**Plasmodium falciparum PF3D7_0917000, Merozoite organizing protein**

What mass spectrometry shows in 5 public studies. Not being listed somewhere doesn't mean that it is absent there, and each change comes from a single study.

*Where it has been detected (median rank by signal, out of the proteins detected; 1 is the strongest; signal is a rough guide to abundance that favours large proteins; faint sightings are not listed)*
  stage V gametocytes | no. 1300 of 2300 (1 study)
  asexual blood stage (Plasmodium falciparum with Homo sapiens) | no. 2200 of 5900 (1 study)
  cultured cells (Plasmodium falciparum with Homo sapiens) | no. 1600 of 2500 (1 study)
  cultured cells | no. 2100 of 3800 (2 studies, 2000 to 2200)
  gametocytes | no. 2400 of 4300 (1 study)

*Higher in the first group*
  Plasmodium falciparum gametocytes in cultured human red blood cells | GD1 knockout vs wild type, day 3 | 1.5-fold (n=5)
  Plasmodium falciparum gametocytes in cultured human red blood cells | GD1 knockout vs wild type, day 5 | 1.8-fold (n=5)

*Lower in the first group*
  Plasmodium falciparum IGP2 gametocytes in cultured human red blood cells | DPL deletion vs wild type, day 12 | 2.1-fold (n=4)